# LRSAM1 (Leucine rich repeat and sterile alpha motif containing 1) in Sus scrofa

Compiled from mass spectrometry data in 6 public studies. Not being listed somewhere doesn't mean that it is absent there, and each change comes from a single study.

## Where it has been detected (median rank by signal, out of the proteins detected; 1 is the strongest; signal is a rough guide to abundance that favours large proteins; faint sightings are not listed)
- longissimus dorsi muscle — no. 1900 of 5100 (1 study)
- caudate nucleus — no. 2400 of 5100 (1 study)
- cerebral cortex — no. 2300 of 4600 (1 study)
- right ventricle — no. 2600 of 5000 (1 study)
- left ventricle — no. 2600 of 5000 (1 study)
- left atrium — no. 2800 of 5200 (1 study)
- right atrium — no. 2800 of 5200 (1 study)
- pancreatic ductal organoids — no. 3700 of 8300 (1 study)
- pancreas — no. 3400 of 6500 (2 studies, 2600 to 4200)

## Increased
- longissimus dorsi muscle of large-body Lijiang pigs | 6 months vs 0 months old, large-body Lijiang pigs | 1.8-fold (n=3)
- longissimus dorsi muscle of small-body Lijiang pigs | 6 months vs 0 months old, small-body Lijiang pigs | 4.3-fold (n=3)